# Gallus gallus CMSS1 (Uncharacterized protein)

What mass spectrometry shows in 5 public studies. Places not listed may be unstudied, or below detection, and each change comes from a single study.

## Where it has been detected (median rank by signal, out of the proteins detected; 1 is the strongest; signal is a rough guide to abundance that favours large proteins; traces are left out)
- DT40 cells | #1500 of 5100 (2 studies, 1100 to 1900)
- midbrain | #3000 of 5800 (1 study)
- chondrogenic micromass culture | #3200 of 5900 (1 study)

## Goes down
- chondrogenic micromass cultures from chicken embryonic limb bud chondroprogenitor cells | day 15 vs day 1 of chondrogenic culture | 1.7x (n=3)
- chondrogenic micromass cultures from chicken embryonic limb bud chondroprogenitor cells | day 6 vs day 1 of chondrogenic culture | 2.3x (n=3)

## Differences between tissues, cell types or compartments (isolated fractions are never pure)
- Gallus gallus embryo cells | migrasomes (trypsin) vs cell body | 2.5x higher (n=2)